## BT_1060 (BetR domain-containing protein) in Bacteroides thetaiotaomicron

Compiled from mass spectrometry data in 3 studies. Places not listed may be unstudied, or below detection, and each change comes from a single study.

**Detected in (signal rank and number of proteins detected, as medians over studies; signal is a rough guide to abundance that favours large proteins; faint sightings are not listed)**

- cultured cells (Bacteroides thetaiotaomicron with Agathobacter rectalis) — rank 760 of 2000 (1 study)
- cultured cells — rank 1100 of 2000 (3 studies, 740 to 1300)

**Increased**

- BT1221 (G6PDH) deletion vs wild type [whole cells of Bacteroides thetaiotaomicron VPI-5482]: 1.8× (n=6)
- rokA (glucokinase) deletion vs wild type [whole cells of Bacteroides thetaiotaomicron VPI-5482]: 1.5× (n=5)
- rokA deletion in ppGpp0 background vs ppGpp0 alone [whole cells of Bacteroides thetaiotaomicron VPI-5482]: 1.7× (n=6)